**Xrcc3 DNA repair protein XRCC3, Mus musculus**

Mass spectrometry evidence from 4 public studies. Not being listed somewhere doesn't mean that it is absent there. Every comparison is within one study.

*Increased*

  allograft tumors of mouse melanoma cells grown in C57BL/6 mice; Ndufs4 knockout vs non-targeting control: 1.4× (n=4)

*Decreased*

  membrane fraction of bone marrow cells from INR leukemic mice co-cultured with bone marrow endothelial cells; Compound 27 Elovl1 inhibitor (7 days) vs vehicle: quantified only in 7 d vehicle (n=3)
  sorted male germ cells from mouse testis; zygotene vs leptotene spermatocytes: 2.9× (n=3)
  in vitro polarised CD4+ T cells from spleen and lymph nodes of mice; pathogenic Th2 (TSLP + anti-GITR) vs classical Th2 polarisation, in HDAC1 knockout cells: 1.7× (n=4)